## Mitochondrial endonuclease (RHTO_01853), Rhodotorula toruloides

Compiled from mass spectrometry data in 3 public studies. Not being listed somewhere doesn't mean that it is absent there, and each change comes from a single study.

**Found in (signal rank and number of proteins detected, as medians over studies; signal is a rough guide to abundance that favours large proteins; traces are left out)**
- cultured cells; no. 890 of 2800 (3 studies, 800 to 1100)

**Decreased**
- 120 h stationary phase vs 48 h exponential phase [Rhodotorula toruloides cells grown on xylose in batch bioreactors]: 2.4-fold (n=3)
- 168 h late stationary phase vs 48 h exponential phase [Rhodotorula toruloides cells grown on xylose in batch bioreactors]: 2.6-fold (n=3)